## OSJNBb0022I16.5 alanine--tRNA ligase in Oryza sativa

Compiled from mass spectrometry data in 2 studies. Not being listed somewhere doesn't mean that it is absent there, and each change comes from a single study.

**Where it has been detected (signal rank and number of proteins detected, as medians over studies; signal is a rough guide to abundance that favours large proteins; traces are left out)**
• leaf; rank 1100 of 7700 (2 studies, 870 to 1400)
• seed; rank 1600 of 6000 (1 study)

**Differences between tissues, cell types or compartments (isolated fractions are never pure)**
• Oryza sativa; seed vs leaf: 2.1x lower (n=3)